# Sbds Ribosome maturation protein SBDS in Drosophila melanogaster

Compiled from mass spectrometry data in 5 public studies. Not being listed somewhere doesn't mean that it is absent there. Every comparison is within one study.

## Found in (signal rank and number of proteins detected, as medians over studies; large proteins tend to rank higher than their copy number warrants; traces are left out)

* prepupa — #1900 of 6900 (1 study)
* testis — #2200 of 5700 (1 study)
* larva — #2300 of 5100 (2 studies, 1600 to 3100)

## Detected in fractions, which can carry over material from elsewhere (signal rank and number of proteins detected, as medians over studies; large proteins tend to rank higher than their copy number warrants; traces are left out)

* L2-4 cells, chromatin — #460 of 3400 (1 study)
* L2-4 cells, soluble nuclear extract — #730 of 3800 (1 study)

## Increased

* RpS3 heterozygous mutant vs wild type, in wing imaginal discs of third-instar larvae of Drosophila melanogaster: 2× (n=3)